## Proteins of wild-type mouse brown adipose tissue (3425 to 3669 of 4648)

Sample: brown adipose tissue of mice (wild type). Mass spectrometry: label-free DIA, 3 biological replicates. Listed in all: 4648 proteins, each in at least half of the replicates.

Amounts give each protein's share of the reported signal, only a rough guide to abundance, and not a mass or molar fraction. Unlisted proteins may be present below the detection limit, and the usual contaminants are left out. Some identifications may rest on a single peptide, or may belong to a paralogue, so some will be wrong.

symbol,protein,amount (ppm)
Pank4,4'-phosphopantetheine phosphatase,8.5
Mfap5,Microfibrillar-associated protein 5,8.5
Osbpl2,Oxysterol-binding protein-related protein 2,8.5
TCAIM,"T-cell activation inhibitor, mitochondrial",8.5
Tle3,Transducin-like enhancer protein 3,8.5
Clns1a,Methylosome subunit pICln,8.4
Mocs3,Adenylyltransferase and sulfurtransferase MOCS3,8.4
Eral1,"GTPase Era, mitochondrial",8.4
Ppp6r1,Serine/threonine-protein phosphatase 6 regulatory subunit 1,8.4
Cidec,Lipid transferase CIDEC,8.4
Clcc1,Chloride channel CLIC-like protein 1,8.4
Gja1,Gap junction alpha-1 protein,8.4
Cd5l,CD5 antigen-like,8.4
Nsun4,5-cytosine rRNA methyltransferase NSUN4,8.3
C1qtnf9,Complement C1q and tumor necrosis factor-related protein 9,8.3
Sipa1,Signal-induced proliferation-associated protein 1,8.3
Lsm3,U6 snRNA-associated Sm-like protein LSm3,8.3
C2cd2,C2 domain-containing protein 2,8.3
Bag1,BAG family molecular chaperone regulator 1,8.3
Arpp19,cAMP-regulated phosphoprotein 19,8.3
Rps6ka5,Ribosomal protein S6 kinase alpha-5,8.3
Dcun1d1,DCN1-like protein 1,8.3
Agt,Angiotensinogen,8.3
Dock2,Dedicator of cytokinesis protein 2,8.3
S100b,Protein S100-B,8.3
Kdelr1,ER lumen protein-retaining receptor 1,8.3
Alkbh3,Alpha-ketoglutarate-dependent dioxygenase alkB homolog 3,8.3
Odr4,Protein odr-4 homolog,8.3
Lpgat1,Acyl-CoA:lysophosphatidylglycerol acyltransferase 1,8.3
Rprd1b,Regulation of nuclear pre-mRNA domain-containing protein 1B,8.3
Tma7,Translation machinery-associated protein 7,8.3
Myef2,Myelin expression factor 2,8.3
Ube2a,Ubiquitin-conjugating enzyme E2 A,8.2
Syap1,Synapse-associated protein 1,8.2
Vrk1,Serine/threonine-protein kinase VRK1,8.2
Pik3r1,Phosphatidylinositol 3-kinase regulatory subunit alpha,8.2
Pds5a,Sister chromatid cohesion protein PDS5 homolog A,8.2
Mfsd8,Major facilitator superfamily domain-containing protein 8,8.2
Hs1bp3,HCLS1-binding protein 3,8.2
Myl3,Myosin light chain 3,8.2
Mto1,"5-taurinomethyluridine-[tRNA] synthase subunit MTO1, mitochondrial",8.2
Prpf4,U4/U6 small nuclear ribonucleoprotein Prp4,8.2
Tmem230,Transmembrane protein 230,8.2
Limd1,LIM domain-containing protein 1,8.2
Col12a1,Collagen alpha-1(XII) chain,8.2
Gga1,ADP-ribosylation factor-binding protein GGA1,8.2
Vps53,Vacuolar protein sorting-associated protein 53 homolog,8.1
Ei24,Etoposide-induced protein 2.4,8.1
Ppig,Peptidyl-prolyl cis-trans isomerase G,8.1
Sun1,SUN domain-containing protein 1,8.1
Nubp2,Cytosolic Fe-S cluster assembly factor NUBP2,8.1
Casp7,Caspase-7,8.1
Dhx36,ATP-dependent DNA/RNA helicase DHX36,8.1
Dnajc4,DnaJ homolog subfamily C member 4,8.1
Tbc1d9b,TBC1 domain family member 9B,8.1
Gaa,Lysosomal alpha-glucosidase,8.1
Arap1,"Arf-GAP with Rho-GAP domain, ANK repeat and PH domain-containing protein 1",8.1
Pml,Protein PML,8.1
Casd1,N-acetylneuraminate (7)9-O-acetyltransferase,8
Ppip5k1,Inositol hexakisphosphate and diphosphoinositol-pentakisphosphate kinase 1,8
Scrib,Protein scribble homolog,8
Smpd1,Sphingomyelin phosphodiesterase,8
Scly,Selenocysteine lyase,8
Dhx32,Putative pre-mRNA-splicing factor ATP-dependent RNA helicase DHX32,8
Them4,Acyl-coenzyme A thioesterase THEM4,8
Creg1,Protein CREG1,8
Adgrf5,Adhesion G protein-coupled receptor F5,7.9
Adcy6,Adenylate cyclase type 6,7.9
Txnl4a,Thioredoxin-like protein 4A,7.9
Rnmt,mRNA cap guanine-N(7) methyltransferase,7.9
Pus1,Pseudouridylate synthase 1 homolog,7.9
Msrb3,"Methionine-R-sulfoxide reductase B3, mitochondrial",7.9
Thoc7,THO complex subunit 7 homolog,7.9
Fam120c,Constitutive coactivator of PPAR-gamma-like protein 2,7.9
Bcl2l1,Bcl-2-like protein 1,7.9
Ppp1r14a,Protein phosphatase 1 regulatory subunit 14A,7.8
B3gat3,Galactosylgalactosylxylosylprotein 3-beta-glucuronosyltransferase 3,7.8
Tssc4,U5 small nuclear ribonucleoprotein TSSC4,7.8
Stam,Signal transducing adapter molecule 1,7.8
Micu1,"Calcium uptake protein 1, mitochondrial",7.8
Smdt1,"Essential MCU regulator, mitochondrial",7.8
Wdr11,WD repeat-containing protein 11,7.8
Paqr9,Membrane progesterone receptor epsilon,7.8
Bcl7c/Bcl7b/Bcl7a,B-cell CLL/lymphoma 7 protein family member C,7.8
Nub1,NEDD8 ultimate buster 1,7.7
Reep3,Receptor expression-enhancing protein 3,7.7
Cggbp1,CGG triplet repeat-binding protein 1,7.7
Fry,Protein furry homolog,7.7
Mon2,Protein MON2 homolog,7.7
Ubxn6,UBX domain-containing protein 6,7.7
Pafah2,"Platelet-activating factor acetylhydrolase 2, cytoplasmic",7.7
Wasl,Actin nucleation-promoting factor WASL,7.7
Ctsh,Pro-cathepsin H,7.7
Ubqln2,Ubiquilin-2,7.7
Smchd1,Structural maintenance of chromosomes flexible hinge domain-containing protein 1,7.7
Tbc1d17,TBC1 domain family member 17,7.7
Mospd2,Motile sperm domain-containing protein 2,7.7
Zw10,Centromere/kinetochore protein zw10 homolog,7.7
Dcun1d4,DCN1-like protein 4,7.7
Supt5h,Transcription elongation factor SPT5,7.7
Gtpbp4,GTP-binding protein 4,7.7
Mrpl51,Large ribosomal subunit protein mL51,7.7
Nemf,Ribosome quality control complex subunit NEMF,7.7
Inppl1,"Phosphatidylinositol 3,4,5-trisphosphate 5-phosphatase 2",7.6
Nup98,Nuclear pore complex protein Nup98-Nup96,7.6
Gsdmd,Gasdermin-D,7.6
Smap,Small acidic protein,7.6
Psmf1,Proteasome inhibitor PI31 subunit,7.6
Dpysl4,Dihydropyrimidinase-related protein 4,7.6
Supt16h,FACT complex subunit SPT16,7.6
Dip2b/Dip2a,Disco-interacting protein 2 homolog B,7.6
Rrm1,Ribonucleoside-diphosphate reductase large subunit,7.6
Dym,Dymeclin,7.6
Ttc1,Tetratricopeptide repeat protein 1,7.6
Eef1akmt1,EEF1A lysine methyltransferase 1,7.6
Dnajc28,DnaJ homolog subfamily C member 28,7.6
Mul1,Mitochondrial ubiquitin ligase activator of NFKB 1,7.6
Hgsnat,Heparan-alpha-glucosaminide N-acetyltransferase,7.6
Vnn1,Pantetheinase,7.6
Ube4a,Ubiquitin conjugation factor E4 A,7.5
Usp4,Ubiquitin carboxyl-terminal hydrolase 4,7.5
Nherf1,Na(+)/H(+) exchange regulatory cofactor NHE-RF1,7.5
Kif1b,Kinesin-like protein KIF1B,7.5
Abhd4,(Lyso)-N-acylphosphatidylethanolamine lipase,7.5
Thnsl2,Threonine synthase-like 2,7.5
Scyl2,SCY1-like protein 2,7.5
Ptp4a1,Protein tyrosine phosphatase type IVA 1,7.5
Nos3,Nitric oxide synthase 3,7.5
Zfr,Zinc finger RNA-binding protein,7.5
Rabac1,Prenylated Rab acceptor protein 1,7.5
Sik2,Serine/threonine-protein kinase SIK2,7.5
Slc22a27,Solute carrier family 22 member 27,7.5
Amph,Amphiphysin,7.5
Vps26c,Vacuolar protein sorting-associated protein 26C,7.5
Cox18,"Cytochrome c oxidase assembly protein COX18, mitochondrial",7.5
Tomm7,Mitochondrial import receptor subunit TOM7 homolog,7.5
Arih1,E3 ubiquitin-protein ligase ARIH1,7.5
Serpina6,Corticosteroid-binding globulin,7.5
Agbl5,Cytosolic carboxypeptidase-like protein 5,7.4
Tgtp2/Tgtp1,T-cell-specific guanine nucleotide triphosphate-binding protein 2,7.4
P4ha1,Prolyl 4-hydroxylase subunit alpha-1,7.4
Naa30,N-alpha-acetyltransferase 30,7.4
Rabggtb,Geranylgeranyl transferase type-2 subunit beta,7.4
C1qb,Complement C1q subcomponent subunit B,7.4
Sec24a,Protein transport protein Sec24A,7.4
Scamp2,Secretory carrier-associated membrane protein 2,7.4
Nefh/Krt6a/Krt2/…,Neurofilament heavy polypeptide,7.4
Rft1,Man(5)GlcNAc(2)-PP-dolichol translocation protein RFT1,7.4
Pex11a,Peroxisomal membrane protein 11A,7.4
Pigu,GPI-anchor transamidase component PIGU,7.4
Stx17,Syntaxin-17,7.4
Timm8a2/Timm8a1,Putative mitochondrial import inner membrane translocase subunit Tim8 A-B,7.4
Scyl1,N-terminal kinase-like protein,7.4
D17h6s53e,Uncharacterized protein C6orf47 homolog,7.4
Uqcc4,Ubiquinol-cytochrome c reductase complex assembly factor 4,7.4
Stat6,Signal transducer and transcription activator 6,7.4
Polr2a,DNA-directed RNA polymerase II subunit RPB1,7.4
Ccdc69,Coiled-coil domain-containing protein 69,7.4
Ankrd13a,Ankyrin repeat domain-containing protein 13A,7.4
Cyp51a1,Lanosterol 14-alpha demethylase,7.4
Dab2ip,Disabled homolog 2-interacting protein,7.3
Hbs1l,HBS1-like protein,7.3
Lmcd1,LIM and cysteine-rich domains protein 1,7.3
Csnk1d,Casein kinase I isoform delta,7.3
Swap70,Switch-associated protein 70,7.3
Hmgn3,High mobility group nucleosome-binding domain-containing protein 3,7.3
Wdr13,WD repeat-containing protein 13,7.3
Atp9a,Probable phospholipid-transporting ATPase IIA,7.3
Zbtb20,Zinc finger and BTB domain-containing protein 20,7.3
Zc3hav1,Zinc finger CCCH-type antiviral protein 1,7.3
Wdr45,WD repeat domain phosphoinositide-interacting protein 4,7.3
Rptor,Regulatory-associated protein of mTOR,7.3
Pex7,Peroxisomal targeting signal 2 receptor,7.3
Tmem201,Transmembrane protein 201,7.3
Lifr,Leukemia inhibitory factor receptor,7.3
Ttc9c,Tetratricopeptide repeat protein 9C,7.2
Rgs7,Regulator of G-protein signaling 7,7.2
Them6,Protein THEM6,7.2
Niban2,Protein Niban 2,7.2
Sec16a,Protein transport protein Sec16A,7.2
Sparcl1,SPARC-like protein 1,7.2
Myot,Myotilin,7.2
Tfip11,Tuftelin-interacting protein 11,7.2
Erc1,ELKS/Rab6-interacting/CAST family member 1,7.2
Diaph1,Protein diaphanous homolog 1,7.1
Kcmf1,E3 ubiquitin-protein ligase KCMF1,7.1
Ciao2a,Cytosolic iron-sulfur assembly component 2A,7.1
Ilkap,Integrin-linked kinase-associated serine/threonine phosphatase 2C,7.1
Ifi204,Interferon-activable protein 204,7.1
Uap1l1,UDP-N-acetylhexosamine pyrophosphorylase-like protein 1,7.1
Prpf31,U4/U6 small nuclear ribonucleoprotein Prp31,7.1
Clec10a,C-type lectin domain family 10 member A,7.1
Cd9,CD9 antigen,7.1
Kras,GTPase KRas,7.1
Esrra,Steroid hormone receptor ERR1,7.1
Wdsub1,"WD repeat, SAM and U-box domain-containing protein 1",7
Prkd1/Prkd2,Serine/threonine-protein kinase D1,7
Ap1g2,AP-1 complex subunit gamma-like 2,7
Atg16l1,Autophagy-related protein 16-1,7
Pnkp,Bifunctional polynucleotide phosphatase/kinase,7
Ccdc25,Coiled-coil domain-containing protein 25,7
Tmem45b,Transmembrane protein 45B,7
Dolpp1,Dolichyldiphosphatase 1,7
Abcd4,Lysosomal cobalamin transporter ABCD4,7
Pkp4,Plakophilin-4,6.9
Mta3,Metastasis-associated protein MTA3,6.9
Mrpl42,Large ribosomal subunit protein mL42,6.9
Cdc42ep1,Cdc42 effector protein 1,6.9
Urgcp,Up-regulator of cell proliferation,6.9
Ankrd17,Ankyrin repeat domain-containing protein 17,6.9
Slc35f6,Solute carrier family 35 member F6,6.9
Fbln2,Fibulin-2,6.9
Pgs1,"CDP-diacylglycerol--glycerol-3-phosphate 3-phosphatidyltransferase, mitochondrial",6.9
Ecm1,Extracellular matrix protein 1,6.9
Grb14,Growth factor receptor-bound protein 14,6.9
Nup35,Nucleoporin NUP35,6.8
Commd9,COMM domain-containing protein 9,6.8
Bccip,BRCA2 and CDKN1A-interacting protein,6.8
Dbh,Dopamine beta-hydroxylase,6.8
U2surp,U2 snRNP-associated SURP motif-containing protein,6.8
Jak1,Tyrosine-protein kinase JAK1,6.8
Uba52,Ubiquitin-ribosomal protein eL40 fusion protein,6.8
Tigar,"Fructose-2,6-bisphosphatase TIGAR",6.8
Luc7l,Putative RNA-binding protein Luc7-like 1,6.8
Ngly1,Peptide-N(4)-(N-acetyl-beta-glucosaminyl)asparagine amidase,6.8
Tbc1d22a,TBC1 domain family member 22A,6.8
Mndal,Myeloid cell nuclear differentiation antigen-like protein,6.8
Spcs1,Signal peptidase complex subunit 1,6.8
Exoc6,Exocyst complex component 6,6.7
Ppp4r2,Serine/threonine-protein phosphatase 4 regulatory subunit 2,6.7
Lrba,Lipopolysaccharide-responsive and beige-like anchor protein,6.7
Tnc,Tenascin,6.7
Arf2,ADP-ribosylation factor 2,6.7
Vps16,Vacuolar protein sorting-associated protein 16 homolog,6.7
H2-Aa,"H-2 class II histocompatibility antigen, A-B alpha chain",6.7
Pacsin3,Protein kinase C and casein kinase II substrate protein 3,6.7
Map2k4,Dual specificity mitogen-activated protein kinase kinase 4,6.7
Col3a1,Collagen alpha-1(III) chain,6.7
Cma1,Chymase,6.7
Pitpnm1,Membrane-associated phosphatidylinositol transfer protein 1,6.7
Pip4k2c,Phosphatidylinositol 5-phosphate 4-kinase type-2 gamma,6.7
Dap,Death-associated protein 1,6.7
Pin4,Peptidyl-prolyl cis-trans isomerase NIMA-interacting 4,6.7
Yif1b,Protein YIF1B,6.7
Ggct,Gamma-glutamylcyclotransferase,6.6